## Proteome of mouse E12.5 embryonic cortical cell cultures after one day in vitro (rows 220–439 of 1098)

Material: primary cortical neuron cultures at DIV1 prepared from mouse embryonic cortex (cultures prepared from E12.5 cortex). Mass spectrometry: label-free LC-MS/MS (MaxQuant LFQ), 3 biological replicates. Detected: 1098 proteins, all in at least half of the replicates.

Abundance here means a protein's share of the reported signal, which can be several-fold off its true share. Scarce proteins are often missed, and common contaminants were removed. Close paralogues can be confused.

| Gene | Accession | Protein name | Abundance (%) | Detected in |
| --- | --- | --- | --- | --- |
| Rpl12 | P35979 | Large ribosomal subunit protein uL11 | 0.075 | 3/3 |
| Rps17 | P63276 | Small ribosomal subunit protein eS17 | 0.075 | 3/3 |
| Ddx39b | Q9Z1N5 | Spliceosome RNA helicase Ddx39b | 0.075 | 3/3 |
| Nedd4 | P46935 | E3 ubiquitin-protein ligase NEDD4 | 0.074 | 3/3 |
| Tagln2 | Q9WVA4 | Transgelin-2 | 0.074 | 3/3 |
| Rps18 | P62270 | Small ribosomal subunit protein uS13 | 0.074 | 3/3 |
| Rdx | P26043 | Radixin | 0.073 | 3/3 |
| Pfdn2 | O70591 | Prefoldin subunit 2 | 0.073 | 3/3 |
| Hnrnpa0 | Q9CX86 | Heterogeneous nuclear ribonucleoprotein A0 | 0.073 | 3/3 |
| Pa2g4 | P50580 | Proliferation-associated protein 2G4 | 0.073 | 3/3 |
| Aldoc | P05063 | Fructose-bisphosphate aldolase C | 0.073 | 3/3 |
| Chchd2 | Q9D1L0 | Coiled-coil-helix-coiled-coil-helix domain-containing protein 2 | 0.072 | 3/3 |
| Dctn2 | Q99KJ8 | Dynactin subunit 2 | 0.071 | 3/3 |
| Gtf2i | Q9ESZ8 | General transcription factor II-I | 0.071 | 3/3 |
| Rbm14 | Q8C2Q3 | RNA-binding protein 14 | 0.07 | 3/3 |
| Pafah1b3 | Q61205 | Platelet-activating factor acetylhydrolase IB subunit alpha1 | 0.07 | 3/3 |
| Septin11 | Q8C1B7 | Septin-11 | 0.069 | 3/3 |
| Dut | Q9CQ43 | Deoxyuridine 5'-triphosphate nucleotidohydrolase | 0.068 | 3/3 |
| Rps15a | P62245 | Small ribosomal subunit protein uS8 | 0.068 | 3/3 |
| Cdh2 | P15116 | Cadherin-2 | 0.068 | 3/3 |
| Pdap1 | Q3UHX2 | 28 kDa heat- and acid-stable phosphoprotein | 0.068 | 3/3 |
| Rps13 | P62301 | Small ribosomal subunit protein uS15 | 0.068 | 3/3 |
| Phb1 | P67778 | Prohibitin 1 | 0.067 | 3/3 |
| Cdc37 | Q61081 | Hsp90 co-chaperone Cdc37 | 0.067 | 3/3 |
| Safb | D3YXK2 | Scaffold attachment factor B1 | 0.066 | 3/3 |
| Tpi1 | P17751 | Triosephosphate isomerase | 0.066 | 3/3 |
| Cpsf6 | Q6NVF9 | Cleavage and polyadenylation specificity factor subunit 6 | 0.066 | 3/3 |
| Ganab | Q8BHN3 | Neutral alpha-glucosidase AB | 0.066 | 3/3 |
| Stx8 | O88983 | Syntaxin-8 | 0.065 | 3/3 |
| Txn | P10639 | Thioredoxin | 0.065 | 2/3 |
| Rpl24 | Q8BP67 | Large ribosomal subunit protein eL24 | 0.064 | 3/3 |
| Mtdh | Q80WJ7 | Protein LYRIC | 0.064 | 3/3 |
| Vdac1 | Q60932 | Non-selective voltage-gated ion channel VDAC1 | 0.064 | 3/3 |
| Ppid | Q9CR16 | Peptidyl-prolyl cis-trans isomerase D | 0.064 | 3/3 |
| Psmc5 | P62196 | 26S proteasome regulatory subunit 8 | 0.064 | 3/3 |
| Bag6 | Q9Z1R2 | Large proline-rich protein BAG6 | 0.063 | 3/3 |
| Ddah2 | Q99LD8 | Putative hydrolase DDAH2 | 0.063 | 3/3 |
| Cox4i1 | P19783 | Cytochrome c oxidase subunit 4 isoform 1, mitochondrial | 0.062 | 3/3 |
| Tubb3 | Q9ERD7 | Tubulin beta-3 chain | 0.062 | 3/3 |
| Mapre1 | Q61166 | Microtubule-associated protein RP/EB family member 1 | 0.062 | 3/3 |
| Rps3a | P97351 | Small ribosomal subunit protein eS1 | 0.062 | 3/3 |
| Ubxn1 | Q922Y1 | UBX domain-containing protein 1 | 0.062 | 3/3 |
| Srsf6 | Q3TWW8 | Serine/arginine-rich splicing factor 6 | 0.062 | 3/3 |
| Tra2a | Q6PFR5 | Transformer-2 protein homolog alpha | 0.062 | 3/3 |
| Sh3bgrl | Q9JJU8 | Adapter Sh3bgrl | 0.062 | 3/3 |
| Lamb1 | P02469 | Laminin subunit beta-1 | 0.062 | 3/3 |
| Pafah1b2 | Q61206 | Platelet-activating factor acetylhydrolase IB subunit alpha2 | 0.062 | 3/3 |
| Pcbp2 | A0A2R8VHP9 | Poly(rC) binding protein 2 | 0.062 | 3/3 |
| Sptan1 | P16546 | Spectrin alpha chain, non-erythrocytic 1 | 0.061 | 3/3 |
| Fkbp4 | P30416 | Peptidyl-prolyl cis-trans isomerase FKBP4 | 0.061 | 3/3 |
| Cap1 | P40124 | Adenylyl cyclase-associated protein 1 | 0.061 | 3/3 |
| Snrpa | Q62189 | U1 small nuclear ribonucleoprotein A | 0.061 | 3/3 |
| Myef2 | A2ATP6 | Myelin expression factor 2 | 0.061 | 3/3 |
| Rcc1 | Q8VE37 | Regulator of chromosome condensation | 0.06 | 3/3 |
| Rps5 | P97461 | Small ribosomal subunit protein uS7 | 0.06 | 3/3 |
| Rcn2 | Q8BP92 | Reticulocalbin-2 | 0.06 | 3/3 |
| Rps8 | P62242 | Small ribosomal subunit protein eS8 | 0.059 | 3/3 |
| Ezr | P26040 | Ezrin | 0.059 | 3/3 |
| St13 | Q99L47 | Hsc70-interacting protein | 0.058 | 3/3 |
| Crmp1 | P97427 | Dihydropyrimidinase-related protein 1 | 0.058 | 3/3 |
| Rbbp7 | Q60973 | Histone-binding protein RBBP7 | 0.058 | 3/3 |
| Psmd4 | O35226 | 26S proteasome non-ATPase regulatory subunit 4 | 0.058 | 3/3 |
| Tfg | Q9Z1A1 | TFG protein | 0.058 | 3/3 |
| Dek | Q7TNV0 | Protein DEK | 0.058 | 3/3 |
| Ppib | P24369 | Peptidyl-prolyl cis-trans isomerase B | 0.057 | 3/3 |
| Eif3c | Q8R1B4 | Eukaryotic translation initiation factor 3 subunit C | 0.057 | 3/3 |
| Tpr | Q7M739 | Nucleoprotein TPR | 0.057 | 3/3 |
| Kif5b | Q61768 | Kinesin-1 heavy chain | 0.056 | 3/3 |
| Rps4x | P62702 | Small ribosomal subunit protein eS4 | 0.056 | 3/3 |
| Hnrnph3 | D3Z3N4 | Heterogeneous nuclear ribonucleoprotein H3 | 0.055 | 3/3 |
| Immt | Q8CAQ8 | MICOS complex subunit Mic60 | 0.055 | 3/3 |
| Rpl5 | P47962 | Large ribosomal subunit protein uL18 | 0.055 | 3/3 |
| Clic1 | Q9Z1Q5 | Chloride intracellular channel protein 1 | 0.054 | 3/3 |
| Ube2l3 | P68037 | Ubiquitin-conjugating enzyme E2 L3 | 0.054 | 3/3 |
| Aimp1 | P31230 | Aminoacyl tRNA synthase complex-interacting multifunctional protein 1 | 0.054 | 3/3 |
| Sf3a3 | Q9D554 | Splicing factor 3A subunit 3 | 0.054 | 3/3 |
| Hsp90aa1 | P07901 | Heat shock protein HSP 90-alpha | 0.054 | 3/3 |
| Eif3a | P23116 | Eukaryotic translation initiation factor 3 subunit A | 0.054 | 3/3 |
| Cat | P24270 | Catalase | 0.053 | 3/3 |
| Btf3 | Q64152 | Transcription factor BTF3 | 0.053 | 3/3 |
| Anp32b | Q9EST5 | Acidic leucine-rich nuclear phosphoprotein 32 family member B | 0.053 | 3/3 |
| Cox6b1 | P56391 | Cytochrome c oxidase subunit 6B1 | 0.053 | 3/3 |
| Tpm4 | Q6IRU2 | Tropomyosin alpha-4 chain | 0.053 | 3/3 |
| Actn4 | P57780 | Alpha-actinin-4 | 0.052 | 3/3 |
| Psmd11 | Q8BG32 | 26S proteasome non-ATPase regulatory subunit 11 | 0.052 | 3/3 |
| Basp1 | Q91XV3 | Brain acid soluble protein 1 | 0.052 | 3/3 |
| Atp5f1d | Q9D3D9 | ATP synthase F(1) complex subunit delta, mitochondrial | 0.052 | 3/3 |
| Marcksl1 | P28667 | MARCKS-related protein | 0.052 | 3/3 |
| U2af1 | Q9D883 | Splicing factor U2AF 35 kDa subunit | 0.052 | 3/3 |
| Ina | P46660 | Alpha-internexin | 0.051 | 3/3 |
| Qki | Q9QYS9 | KH domain-containing RNA-binding protein QKI | 0.051 | 3/3 |
| Pqbp1 | Q91VJ5 | Polyglutamine-binding protein 1 | 0.051 | 3/3 |
| Fscn1 | Q61553 | Fascin | 0.051 | 3/3 |
| Cct5 | P80316 | T-complex protein 1 subunit epsilon | 0.051 | 3/3 |
| Bax | Q07813 | Apoptosis regulator BAX | 0.05 | 3/3 |
| Igf2bp1 | O88477 | Insulin-like growth factor 2 mRNA-binding protein 1 | 0.05 | 3/3 |
| Mdh2 | P08249 | Malate dehydrogenase, mitochondrial | 0.05 | 3/3 |
| Rpl3 | P27659 | Large ribosomal subunit protein uL3 | 0.05 | 3/3 |
| Tubb2a | Q7TMM9 | Tubulin beta-2A chain | 0.049 | 3/3 |
| Gap43 | P06837 | Neuromodulin | 0.049 | 3/3 |
| Gnb1 | P62874 | Guanine nucleotide-binding protein G(I)/G(S)/G(T) subunit beta-1 | 0.049 | 3/3 |
| Map4 | P27546 | Microtubule-associated protein 4 | 0.049 | 3/3 |
| Smap | Q9R0P4 | Small acidic protein | 0.049 | 3/3 |
| Ccdc12 | Q8R344 | Coiled-coil domain-containing protein 12 | 0.049 | 3/3 |
| Ppm1g | Q61074 | Protein phosphatase 1G | 0.048 | 3/3 |
| Glo1 | Q9CPU0 | Lactoylglutathione lyase | 0.048 | 3/3 |
| Pabpc1 | P29341 | Polyadenylate-binding protein 1 | 0.048 | 3/3 |
| Nop56 | Q9D6Z1 | Nucleolar protein 56 | 0.048 | 3/3 |
| Nmral1 | Q8K2T1 | NmrA-like family domain-containing protein 1 | 0.048 | 3/3 |
| Tp53bp1 | P70399 | TP53-binding protein 1 | 0.047 | 3/3 |
| Sf3b1 | Q99NB9 | Splicing factor 3B subunit 1 | 0.047 | 3/3 |
| Capzb | P47757 | F-actin-capping protein subunit beta | 0.047 | 3/3 |
| Ccdc91 | Q9D8L5 | Coiled-coil domain-containing protein 91 | 0.047 | 2/3 |
| Ube2v2 | Q9D2M8 | Ubiquitin-conjugating enzyme E2 variant 2 | 0.047 | 3/3 |
| Nucb1 | Q02819 | Nucleobindin-1 | 0.047 | 3/3 |
| Pfdn6 | Q03958 | Prefoldin subunit 6 | 0.047 | 3/3 |
| Pdia4 | P08003 | Protein disulfide-isomerase A4 | 0.046 | 3/3 |
| Mtco2 | P00405 | Cytochrome c oxidase subunit 2 | 0.046 | 3/3 |
| Uqcrb | Q9D855 | Cytochrome b-c1 complex subunit 7 | 0.046 | 3/3 |
| Psmd9 | Q9CR00 | 26S proteasome non-ATPase regulatory subunit 9 | 0.046 | 3/3 |
| Srsf9 | Q9D0B0 | Serine/arginine-rich splicing factor 9 | 0.046 | 3/3 |
| Rpl22 | P67984 | Large ribosomal subunit protein eL22 | 0.046 | 3/3 |
| Snrpf | P62307 | Small nuclear ribonucleoprotein F | 0.046 | 3/3 |
| Vat1 | Q62465 | Synaptic vesicle membrane protein VAT-1 homolog | 0.046 | 3/3 |
| Gars1 | Q9CZD3 | Glycine--tRNA ligase | 0.045 | 3/3 |
| Cxadr | P97792 | Coxsackievirus and adenovirus receptor homolog | 0.045 | 3/3 |
| Cstf2 | Q8BIQ5 | Cleavage stimulation factor subunit 2 | 0.045 | 3/3 |
| Psma1 | Q9R1P4 | Proteasome subunit alpha type-1 | 0.045 | 3/3 |
| Rab11b/Rab11a | P46638 | Ras-related protein Rab-11B | 0.045 | 3/3 |
| Ddx3x/D1Pas1/Ddx3y | Q62167 | ATP-dependent RNA helicase DDX3X | 0.045 | 3/3 |
| Acta1/Actc1/Actg2/… | P68134 | Actin, alpha skeletal muscle | 0.045 | 2/3 |
| Aco2 | Q99KI0 | Aconitate hydratase, mitochondrial | 0.045 | 3/3 |
| Rpl7 | P14148 | Large ribosomal subunit protein uL30 | 0.045 | 3/3 |
| Rps12 | P63323 | Small ribosomal subunit protein eS12 | 0.045 | 3/3 |
| Vapb | Q9QY76 | Vesicle-associated membrane protein-associated protein B | 0.044 | 3/3 |
| Pea15 | Q62048 | Astrocytic phosphoprotein PEA-15 | 0.044 | 3/3 |
| Nolc1 | E9Q5C9 | Nucleolar and coiled-body phosphoprotein 1 | 0.044 | 3/3 |
| Snw1 | Q9CSN1 | SNW domain-containing protein 1 | 0.044 | 3/3 |
| Spag7 | Q7TNE3 | Sperm-associated antigen 7 | 0.044 | 3/3 |
| Shmt2 | Q9CZN7 | Serine hydroxymethyltransferase, mitochondrial | 0.044 | 3/3 |
| Arid1a | A2BH40 | AT-rich interactive domain-containing protein 1A | 0.044 | 3/3 |
| Calu | O35887 | Calumenin | 0.044 | 3/3 |
| Smarca4 | Q3TKT4 | SWI/SNF-related matrix-associated actin-dependent regulator of chromatin subfamily A member 4 | 0.044 | 3/3 |
| Pfdn4 | E9Q6U4 | Prefoldin subunit 4 | 0.044 | 3/3 |
| Ckap4 | Q8BMK4 | Cytoskeleton-associated protein 4 | 0.044 | 3/3 |
| Skp1 | Q9WTX5 | S-phase kinase-associated protein 1 | 0.044 | 3/3 |
| Septin7 | O55131 | Septin-7 | 0.044 | 3/3 |
| Ptbp2 | Q91Z31 | Polypyrimidine tract-binding protein 2 | 0.044 | 3/3 |
| Cox6c | Q9CPQ1 | Cytochrome c oxidase subunit 6C | 0.044 | 3/3 |
| Bcas2 | Q9D287 | Pre-mRNA-splicing factor SPF27 | 0.043 | 3/3 |
| Sf3a1 | Q8K4Z5 | Splicing factor 3A subunit 1 | 0.043 | 3/3 |
| Nap1l4 | Q78ZA7 | Nucleosome assembly protein 1-like 4 | 0.043 | 3/3 |
| Btf3l4 | Q9CQH7 | Transcription factor BTF3 homolog 4 | 0.043 | 3/3 |
| Mcm3 | P25206 | DNA replication licensing factor MCM3 | 0.043 | 3/3 |
| Lrrc47 | Q505F5 | Leucine-rich repeat-containing protein 47 | 0.043 | 3/3 |
| Sptbn1 | Q62261 | Spectrin beta chain, non-erythrocytic 1 | 0.043 | 3/3 |
| Ppa1 | Q9D819 | Inorganic pyrophosphatase | 0.043 | 3/3 |
| Ctnna1 | P26231 | Catenin alpha-1 | 0.043 | 3/3 |
| Ptbp1 | P17225 | Polypyrimidine tract-binding protein 1 | 0.043 | 3/3 |
| Eif3b | Q8JZQ9 | Eukaryotic translation initiation factor 3 subunit B | 0.043 | 3/3 |
| Park7 | Q99LX0 | Parkinson disease protein 7 homolog | 0.043 | 3/3 |
| Srsf11 | Q3UIX4 | Serine and arginine-rich splicing factor 11 | 0.043 | 3/3 |
| Brd3 | Q8K2F0 | Bromodomain-containing protein 3 | 0.043 | 3/3 |
| Rpl4 | Q9D8E6 | Large ribosomal subunit protein uL4 | 0.043 | 3/3 |
| Tcea1 | P10711 | Transcription elongation factor A protein 1 | 0.043 | 3/3 |
| Hmgn5 | Q9JL35 | High mobility group nucleosome-binding domain-containing protein 5 | 0.043 | 3/3 |
| Hsph1 | Q61699 | Heat shock protein 105 kDa | 0.042 | 3/3 |
| Ube2v1 | Q9CZY3 | Ubiquitin-conjugating enzyme E2 variant 1 | 0.042 | 3/3 |
| Myg1 | Q9JK81 | MYG1 exonuclease | 0.042 | 3/3 |
| Pgk1 | P09411 | Phosphoglycerate kinase 1 | 0.042 | 3/3 |
| Mapt | P10637 | Microtubule-associated protein tau | 0.042 | 3/3 |
| Vamp2 | P63044 | Vesicle-associated membrane protein 2 | 0.041 | 3/3 |
| Ubtf | P25976 | Nucleolar transcription factor 1 | 0.041 | 3/3 |
| Atp5me | Q06185 | ATP synthase F(0) complex subunit e, mitochondrial | 0.041 | 2/3 |
| Pgls | Q9CQ60 | 6-phosphogluconolactonase | 0.041 | 3/3 |
| Abracl | Q4KML4 | Costars family protein ABRACL | 0.041 | 3/3 |
| H3c1/H3-3a/H3c2/… | P68433 | Histone H3.1 | 0.041 | 3/3 |
| Eef1g | Q9D8N0 | Elongation factor 1-gamma | 0.041 | 3/3 |
| Ptn | P63089 | Pleiotrophin | 0.04 | 3/3 |
| Psmd2 | Q8VDM4 | 26S proteasome non-ATPase regulatory subunit 2 | 0.04 | 3/3 |
| Mdk | P12025 | Midkine | 0.04 | 3/3 |
| Crkl | P47941 | Crk-like protein | 0.04 | 3/3 |
| Pin4 | Q9CWW6 | Peptidyl-prolyl cis-trans isomerase NIMA-interacting 4 | 0.04 | 3/3 |
| Acin1 | Q9JIX8 | Apoptotic chromatin condensation inducer in the nucleus | 0.04 | 3/3 |
| Bola2 | Q8BGS2 | BolA-like protein 2 | 0.039 | 3/3 |
| Eif1 | P48024 | Eukaryotic translation initiation factor 1 | 0.039 | 2/3 |
| Igf2bp3 | Q9CPN8 | Insulin-like growth factor 2 mRNA-binding protein 3 | 0.039 | 3/3 |
| Sap18 | O55128 | Histone deacetylase complex subunit SAP18 | 0.039 | 3/3 |
| Prpf40a | Q9R1C7 | Pre-mRNA-processing factor 40 homolog A | 0.039 | 3/3 |
| Snrnp200 | Q6P4T2 | U5 small nuclear ribonucleoprotein 200 kDa helicase | 0.039 | 3/3 |
| Uqcrc1 | Q9CZ13 | Cytochrome b-c1 complex subunit 1, mitochondrial | 0.039 | 3/3 |
| Pak2 | Q8CIN4 | Serine/threonine-protein kinase PAK 2 | 0.039 | 3/3 |
| Acat1 | Q8QZT1 | Acetyl-CoA acetyltransferase, mitochondrial | 0.038 | 3/3 |
| Rcn3 | Q8BH97 | Reticulocalbin-3 | 0.038 | 3/3 |
| Tcof1 | O08784 | Treacle protein | 0.038 | 3/3 |
| Ranbp3 | Q9CT10 | Ran-binding protein 3 | 0.038 | 3/3 |
| Aldoa | P05064 | Fructose-bisphosphate aldolase A | 0.038 | 3/3 |
| Chmp4b | Q9D8B3 | Charged multivesicular body protein 4b | 0.038 | 3/3 |
| Ddx21 | Q9JIK5 | Nucleolar RNA helicase 2 | 0.038 | 3/3 |
| Coro1b | Q9WUM3 | Coronin-1B | 0.038 | 3/3 |
| Slc3a2 | P10852 | Amino acid transporter heavy chain SLC3A2 | 0.038 | 3/3 |
| Rbmx | Q9WV02 | RNA-binding motif protein, X chromosome | 0.038 | 3/3 |
| Stoml2 | Q99JB2 | Stomatin-like protein 2, mitochondrial | 0.038 | 3/3 |
| Rbp1 | Q00915 | Retinol-binding protein 1 | 0.038 | 3/3 |
| Crip2 | Q9DCT8 | Cysteine-rich protein 2 | 0.037 | 3/3 |
| Crocc | Q8CJ40 | Rootletin | 0.037 | 2/3 |
| Znf428 | Q8C1M2 | Zinc finger protein 428 | 0.037 | 3/3 |
| Snu13 | Q9D0T1 | NHP2-like protein 1 | 0.037 | 3/3 |
| Rps6 | P62754 | Small ribosomal subunit protein eS6 | 0.037 | 3/3 |
| Pcna | P17918 | Proliferating cell nuclear antigen | 0.037 | 3/3 |
| Aars1 | Q8BGQ7 | Alanine--tRNA ligase, cytoplasmic | 0.037 | 3/3 |
| C1qbp | O35658 | Complement component 1 Q subcomponent-binding protein, mitochondrial | 0.037 | 3/3 |
| Txndc5 | Q91W90 | Thioredoxin domain-containing protein 5 | 0.037 | 3/3 |
| Atp1a1 | Q8VDN2 | Sodium/potassium-transporting ATPase subunit alpha-1 | 0.037 | 3/3 |
| Kpnb1 | P70168 | Importin subunit beta-1 | 0.037 | 2/3 |
| Cep170 | H7BX26 | Centrosomal protein of 170 kDa | 0.037 | 3/3 |
| Fth1 | P09528 | Ferritin heavy chain | 0.036 | 3/3 |
| Hdgfl3 | Q9JMG7 | Hepatoma-derived growth factor-related protein 3 | 0.036 | 3/3 |
| Coro1c | Q9WUM4 | Coronin-1C | 0.036 | 3/3 |
| Cbx1 | P83917 | Chromobox protein homolog 1 | 0.036 | 3/3 |